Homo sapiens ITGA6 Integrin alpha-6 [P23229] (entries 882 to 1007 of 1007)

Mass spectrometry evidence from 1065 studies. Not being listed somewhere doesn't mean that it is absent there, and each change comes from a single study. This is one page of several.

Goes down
proliferative early-passage human IMR90 lung fibroblasts; serum starvation (0.01% FBS, 1 day) vs complete medium: 2.8× (n=3)
human hiPSC-derived Ngn2-induced neurons vs human hiPSCs; Ngn2-induced neurons (18 days) vs hiPSCs: 3.9× (n=2)
H9 human embryonic stem cells differentiating into induced neurons by NGN2 induction; day 1 vs day 0 of neuronal differentiation: 2.5× (n=2)
H9 human embryonic stem cells differentiating into induced neurons by NGN2 induction; day 2 vs day 0 of neuronal differentiation: 4.6× (n=2)
H9 human embryonic stem cells differentiating into induced neurons by NGN2 induction; day 4 vs day 0 of neuronal differentiation: 7.3× (n=2)
H9 human embryonic stem cells differentiating into induced neurons by NGN2 induction; day 6 vs day 0 of neuronal differentiation: 11× (n=2); this study has 3 more such comparisons
human iPSC-derived NGN2-induced glial-free excitatory neurons (igNeurons) differentiated from iPSCs; 9 days of differentiation vs undifferentiated iPSCs: 3.5× (n=3)
human iPSC-derived NGN2-induced glial-free excitatory neurons (igNeurons) differentiated from iPSCs; day 40 neurons vs undifferentiated iPSCs: 2.4× (n=3)
human iPSC-derived cells carrying doxycycline-inducible NGN2, cultured feeder-free; day 7 of neuronal induction vs undifferentiated iPSCs: 13× (n=3)
human iPSC-derived cells carrying doxycycline-inducible NGN2, cultured feeder-free; day 14 of neuronal induction vs undifferentiated iPSCs: 5.8× (n=3)
small extracellular vesicles from the supernatant of human iPSC-derived astrocytes; TNFα and IL-1β stimulation (14 days) vs unstimulated: 1.8× (n=5)
human iPSC-derived cardiomyocytes; day 60 vs day 5 of maturation, cTnC D65A mutant: 8.9× (n=3)
human iPSC-derived endothelial cells vs human induced pluripotent stem cells; iPSC-derived endothelial cells (day 21) vs undifferentiated iPSCs: 5.5× (n=3)
human KOLF2.1J iPSCs differentiated into neurons in culture; day 3 of neuronal differentiation vs undifferentiated iPSCs: 7.2× (n=5)
human KOLF2.1J iPSCs differentiated into neurons in culture; day 7 of neuronal differentiation vs undifferentiated iPSCs: 35× (n=5)
human KOLF2.1J iPSCs differentiated into neurons in culture; day 10 of neuronal differentiation vs undifferentiated iPSCs: 34× (n=5)
human KOLF2.1J iPSCs differentiated into neurons in culture; day 14 of neuronal differentiation vs undifferentiated iPSCs: 27× (n=5); this study has 2 more such comparisons
human NGN3-inducible iPSC-derived neurons (NGN3m line) differentiated in culture; day 1 vs day 0 of doxycycline-induced NGN3 differentiation: 2.9× (n=3)
human NGN3-inducible iPSC-derived neurons (NGN3m line) differentiated in culture; day 3 vs day 0 of doxycycline-induced NGN3 differentiation: quantified only in Day 0 (n=3)
human NGN3-inducible iPSC-derived neurons (NGN3m line) differentiated in culture; day 5 vs day 0 of doxycycline-induced NGN3 differentiation: quantified only in Day 0 (n=3)
human Ff-I01 iPSCs differentiated into hepatocyte-like cells in 2D culture; day 4 of differentiation vs day 0 iPSCs: 3.5× (n=2)
human Ff-I01 iPSCs differentiated into hepatocyte-like cells in 2D culture; day 7 of differentiation vs day 0 iPSCs: 1.7× (n=3)
human Ff-I01 iPSCs differentiated into hepatocyte-like cells in 2D culture; day 21 of differentiation vs day 0 iPSCs: 2× (n=3)
human jejunal enteroids derived from adult stem cells; apical-out suspension culture vs Matrigel culture, both in differentiation medium for 6 days: 4.5× (n=4)
human K029A melanoma cells; pitavastatin plus GGPP vs pitavastatin alone, in BRAF-inhibitor resistant cells: 1.5× (n=3)
adjacent non-tumour kidney tissue from patients with chromophobe renal cell carcinoma; chromophobe renal cell carcinoma tumour vs adjacent healthy kidney tissue: 1.9× (n=10)
kidney organoids differentiated from human induced pluripotent stem cells; day 34 vs day 22 of differentiation: 4.5× (n=3)
human LNCaP prostate cancer cells vs human RWPE-1 benign prostate epithelial cells; LNCaP prostate cancer cells vs benign RWPE-1 cells, both in MEM: 2.5× (n=3)
human LNCaP cells grown in charcoal-stripped serum medium; 10 nM R1881 vs ethanol vehicle: 1.8× (n=3)
formalin-fixed paraffin-embedded non-small cell lung cancer tissue; lung adenocarcinoma vs squamous cell carcinoma: 4.4× (n=14)
human MCF10A cells; TGF-β1 (10 days) vs untreated: 2.5× (n=2)
human MDA-MB-231 breast cancer cells; CD44 siRNA knockdown vs control: 1.4× (n=3)
human MDA-MB-231 breast cancer cells; palbociclib (7 days) vs DMSO, serum-free medium for the last 24 h: 1.5× (n=3)
human MDA-MB-231 breast cancer cells vs human MCF-10A breast epithelial cells; MDA-MB-231 triple-negative breast cancer cells vs non-tumorigenic MCF-10A cells: 3.5× (n=9)
human MDA-MB-435 cells; CPYPP (10 µM, 24 h) vs untreated: 2× (n=2)
neural progenitor cells differentiated from human induced pluripotent stem cells vs human induced pluripotent stem cells; neural progenitor cells vs pluripotent stem cells: 1.6× (n=6)
human OE33 oesophageal adenocarcinoma cells; radioresistant OE33R vs parental radiosensitive OE33P: 1.6× (n=4)
human pancreatic ductal adenocarcinoma cells; JWJ-01-306 (3 days) vs DMSO: 2.6× (n=3)
human pancreatic ductal adenocarcinoma cells; sotorasib (5 days) vs DMSO: 2.4× (n=3)
patient-derived glioblastoma cell lines grown as neurospheres; CHI3L1 overexpression vs empty vector: 5.4× (n=5)
human PaTu-8902 pancreatic cancer cells; 5 uM brequinar (7 days) vs DMSO: 1.6× (n=3)
human PC-3 prostate cancer cells; long-term zinc treatment vs untreated: 5.5× (n=3)
human induced pluripotent stem cell-derived retinal pigment epithelium monolayers; 12 h after enzymatic dissociation vs undissociated monolayer: 1.3× (n=3)
human induced pluripotent stem cell-derived retinal pigment epithelium monolayers; 48 h after enzymatic dissociation vs undissociated monolayer: 1.7× (n=3)
human RPE1 cells arrested in G1 with palbociclib; enlarged cells vs contact-inhibited cells, both in palbociclib for 6 days: 1.5× (n=3)
human RWPE-1 benign prostate epithelial cells; KSFM vs MEM culture medium in RWPE-1 cells: 1.6× (n=3)
human SH-SY5Y neuroblastoma cells; differentiation for 10 days vs undifferentiated, wild type: 1.8× (n=3)
human pluripotent stem cells differentiating into cerebral organoids; 4 days vs 0 min of differentiation: 1.3× (n=4)
human pluripotent stem cells differentiating into cerebral organoids; 8 days vs 0 min of differentiation: 1.4× (n=4)
PMA-differentiated human THP-1 macrophages; M2-like polarization (IL-4 + IL-13) vs M0 macrophages: 1.7× (n=3)
human umbilical vein endothelial cells (HUVEC) cultured under flow or static conditions; oscillatory shear stress vs static: 1.6× (n=4)
tissue-engineered human veins; reconditioning with whole blood vs decellularized: 1.6× (n=15)

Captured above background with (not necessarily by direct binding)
anti-HA pull-downs from human A549 cells constitutively expressing HA-tagged proteins; HA-calnexin pull-down vs HA tag alone, mock-infected: quantified only in CNX mock (n=4)
PhastID proximity-labeling streptavidin pull-downs from human A549 cells; wild-type KRAS PhastID pull-down vs no-bait control: 42× (n=3)
PhastID proximity-labeling streptavidin pull-downs from human A549 cells; KRAS G12C PhastID pull-down vs no-bait control: 100× (n=3)
PhastID proximity-labeling streptavidin pull-downs from human A549 cells; KRAS G12D PhastID pull-down vs no-bait control: 36× (n=3)
streptavidin pull-downs of biotinylated proteins from CD9-knockout human A549 lung epithelial cells; CD9-TurboID vs cytosolic TurboID, 30 min biotin: 45× (n=3)
streptavidin pull-downs of biotinylated proteins from CD9-knockout human A549 lung epithelial cells; CD9-TurboID vs cytosolic TurboID, 60 min biotin: 120× (n=3)
streptavidin pull-downs of biotinylated proteins from CD9-knockout human A549 lung epithelial cells; CD9-TurboID vs cytosolic TurboID, 240 min biotin: 47× (n=3)
streptavidin pull-downs of surface proximity-biotinylated proteins from human BLM melanoma cells; anti-PD-L1 proximity biotinylation pull-down vs IgG1 isotype control: 4.9× (n=3)
avidin pull-downs from cultured human epithelial cells surface-labelled on ice; furan-biotin BF with NBS oxidation vs DMSO only: quantified only in BF + NBS (n=3)
BirA*-FLAG bait BioID streptavidin pull-downs from human Flp-In T-REx 293 cells; Kir2.1 wild-type BioID vs transmembrane control BioID: quantified only in Kir2.1 WT (n=3)
BirA*-FLAG bait BioID streptavidin pull-downs from human Flp-In T-REx 293 cells; Kir2.1 Δ314-315 mutant BioID vs transmembrane control BioID: quantified only in Kir2.1 mutant (n=3)
streptavidin pull-downs from human Flp-In T-REx HEK293 cells expressing BirA* fusion proteins, treated with tetracycline and biotin; EPHB6-BirA*-FLAG pull-down vs YFP-BirA*-FLAG control: 18× (n=3)
streptavidin pull-downs of biotinylated proteins from human HEK293 cells; TurboID-CFTR WT pull-down vs non-transfected cells: quantified only in TurboID-CFTR WT (n=4)
streptavidin pull-downs of biotinylated proteins from human Flp-In T-REx 293 cells expressing TurboID fusions; TurboID-TMEM192 vs cytosolic TurboID-NES, both after starvation and replenishment: quantified only in TMEM192 replenished (n=3)
cell surface of human 293T cells; biotinylated glycoproteins vs non-biotinylated background, parental cells: 43× (n=4)
cell surface of human 293T cells; biotinylated glycoproteins vs non-biotinylated background, TECPR2 mutant cells: 99× (n=4)
streptavidin pull-downs from human HEK293T cells; miniTurbo-CSNK1G1 (30 min biotin) vs miniTurbo-V5 alone (60 min biotin): quantified only in CK1γ1 bait (n=3)
Virotrap particle anti-FLAG pull-downs from human HEK293T cells; PXN N-terminal proteoform pull-down vs eDHFR control: quantified only in PXN proteoform (n=3)
streptavidin pull-downs from ER membrane fractions of human HEK293T cells treated with oleic acid; TurboID-TMEM120A vs TurboID-NES: 5.4× (n=3)
streptavidin pull-downs from human HEK293 T-REx cells expressing BirA*-FLAG fusions, induced with tetracycline and treated with biotin; EPHA2-BirA*-FLAG BioID vs YFP-BirA*-FLAG control: 15× (n=3)
GFP-Trap pull-downs from lentivirally transduced human HUVECs; mEGFP-SEC22B pull-down vs mEGFP alone pull-down: 110× (n=3)
acyl-biotin exchange pull-downs from human umbilical vein endothelial cells (HUVEC); hydroxylamine-treated vs no-hydroxylamine control, oleic acid-treated cells: quantified only in OA +HA (n=2)
anti-FLAG pull-downs from human MDA-MB-231 cells; Flag-UBL3 pull-down vs Flag-UBL3 C113/114A mutant pull-down: 5.1× (n=3)
anti-galectin-9 immunoprecipitates from human monocyte-derived dendritic cells vs anti-IgG isotype control immunoprecipitates from human monocyte-derived dendritic cells; galectin-9 IP vs isotype IgG IP: quantified only in Gal9 IP (n=3)
streptavidin pull-downs of biotinylated proteins from human MRC-5/hTERT lung fibroblasts expressing TurboID fusions; TYK2-TurboID vs TurboID-GFP-NES, no IFN-α2: quantified only in TYK2 0 min (n=3)
streptavidin pull-downs of biotinylated proteins from human MRC-5/hTERT lung fibroblasts expressing TurboID fusions; TYK2-TurboID vs TurboID-GFP-NES, both with IFN-α2 for 20 min: quantified only in TYK2 20 min (n=3)
streptavidin pull-downs of biotinylated proteins from human MRC-5/hTERT lung fibroblasts expressing TurboID fusions; TYK2-TurboID vs TurboID-GFP-NES, both with IFN-α2 for 120 min: quantified only in TYK2 120 min (n=3)
streptavidin pull-downs from human NB4 promyelocytic leukemia cells differentiated with ATRA for 7 days; BirA-KINDLIN3 vs wild type, both with biotin: quantified only in BirA-KINDLIN3 + biotin (n=3)
streptavidin pull-downs of newly synthesized extracellular matrix proteins from human NCI-H358 lung carcinoma cells grown in decellularized rat lung scaffolds; Ac4GalNAz-labelled pull-down vs vehicle (DMSO) pull-down: 6.7× (n=3)
biotinylated peptide pull-downs from human OE19 cell lysate; FGFR2 PRM peptide pull-down vs scrambled peptide pull-down: 4.1× (n=3, technical repeats)
streptavidin pull-downs from patient-derived glioblastoma culture U3017MG; surface-biotinylated capture vs control capture, hypoxia: 14× (n=3)
streptavidin pull-downs from patient-derived glioblastoma culture U3017MG; endocytosed biotinylated capture vs control capture, hypoxia: 5.6× (n=3)
streptavidin pull-downs from human RCC4 clear cell renal carcinoma cells expressing TurboID fusions; HILPDA-TurboID pull-down vs NES-TurboID pull-down: 5.3× (n=2)
NeutrAvidin pull-downs from polarized human T84 cell monolayers on transwell inserts; basolateral biotinylated pull-down vs non-biotinylated background: 29× (n=4)

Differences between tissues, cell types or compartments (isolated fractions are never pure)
Homo sapiens cardiac progenitor cells extracellular vesicles; P1 subpopulation vs unfractionated bulk sEVs: 2.7× higher (n=4)
Homo sapiens cardiac progenitor cells extracellular vesicles; P2 subpopulation vs unfractionated bulk sEVs: 2× higher (n=4)
small extracellular vesicles from human cardiac progenitor cell cultures, SEC-separated; P3 vs P2 subpopulation: 2.9× lower (n=4)
Homo sapiens CD4+ T cells; membrane/organelle fraction vs cytosol, resting cells: 3.2× higher (n=3)
cortical brain tissue of healthy adult humans; isolated cerebral vessels vs bulk cortical tissue: 17× higher (n=4)
Homo sapiens; cultured fibroblasts vs cultured keratinocytes: 5× lower (n=5)
conditioned medium of human DiFi colorectal cancer cells; exomeres vs extracellular vesicle pellet, 2D culture: 8.6× lower (n=3)
conditioned medium of human DiFi colorectal cancer cells; supermeres vs extracellular vesicle pellet, 2D culture: 48× lower (n=3)
conditioned medium of human DiFi colorectal cancer cells; exomeres vs extracellular vesicle pellet, 3D culture: 3.1× lower (n=3)
conditioned medium of human DiFi colorectal cancer cells; supermeres vs extracellular vesicle pellet, 3D culture: 20× lower (n=3)
conditioned medium of human DiFi colorectal cancer cells grown in a 3D hollow-fiber bioreactor; non-vesicular fraction vs small EVs: 40× lower (n=4)
laser-microdissected epithelial cells from human fallopian tube lesions and high-grade serous carcinoma; FOXJ1-positive vs FOXJ1-negative epithelium: 1.7× lower (n=25)
Homo sapiens; foreskin fibroblasts vs H9 embryonic stem cells: 1.5× higher (n=3)
Homo sapiens; foreskin fibroblasts vs HS980 embryonic stem cells: 1.8× higher (n=3)
Homo sapiens HBMEC/ciB cells; plasma membrane vs crude membrane in HBMEC/ciB cells: 1.6× higher (n=3)
Homo sapiens plasma membrane; HBMEC/ciB vs hCMEC/D3 plasma membrane: 1.8× higher (n=3)
Homo sapiens hCMEC/D3 cells; plasma membrane vs crude membrane in hCMEC/D3 cells: 1.6× higher (n=3)
Homo sapiens; immortalized HCMEC/D3 cells vs primary HBMVEC: 3.9× lower (n=3)
Homo sapiens; HCT116 vs HCT15 cells, both with BSA vehicle: 1.6× higher (n=6)
human HEK293T cells expressing cleavable epitope-tagged REEP5; microsomes vs cell lysate: 2× higher (n=3)
Homo sapiens; HepG2 cells vs PH5CH hepatocytes: 3.3× higher (n=3)
Homo sapiens; HT-29 cells vs iPSCs: 2.3× higher (n=3)
Homo sapiens; Huh-7 Lunet hepatoma cells vs HEK293 cells: quantified only in Huh-7 Lunet (n=4)
Homo sapiens; hiPS cells vs HEK293 cells, both carrying inducible KRAB-dCas9: 9.8× higher (n=3)
human neural stem cells; nucleus vs cytosol: 2.1× higher (n=4)
Homo sapiens; ductal organoids vs exocrine tissue: 7.5× higher (n=2)
Homo sapiens; islets vs exocrine tissue, non-pregnant: 2.9× lower (n=6)
Homo sapiens; stroma vs tumor epithelium: 5.8× lower (n=15)
Homo sapiens; RKO cells vs iPSCs: 5.5× lower (n=3)
Homo sapiens cell surface; RS4;11 B-ALL cells vs EBV B lymphoblastoid cells: quantified only in RS4;11 (n=3)
Homo sapiens; subacromial bursa vs supraspinatus tendon: 2.2× higher (n=7)
human SW480 colorectal cancer cells; small extracellular vesicles vs cell lysate: 240× higher (n=3)
human SW480 colorectal cancer cells; large extracellular vesicles vs cell lysate: 200× higher (n=3)
human SW480 colorectal cancer cells; small membrane-bound remnants vs cell lysate: 59× higher (n=3)
human SW620 colorectal cancer cells; small extracellular vesicles vs cell lysate: 210× higher (n=3)
human SW620 colorectal cancer cells; large extracellular vesicles vs cell lysate: 150× higher (n=3)
human SW620 colorectal cancer cells; small membrane-bound remnants vs cell lysate: 56× higher (n=3)
Homo sapiens; fibroblast-like synoviocytes vs mesenchymal stromal cells: 13× lower (n=5)
Homo sapiens trophectoderm stem cells; extracellular vesicles vs whole cell lysate: 35× higher (n=6)
Homo sapiens; visceral vs subcutaneous adipose tissue: 1.7× lower (n=32)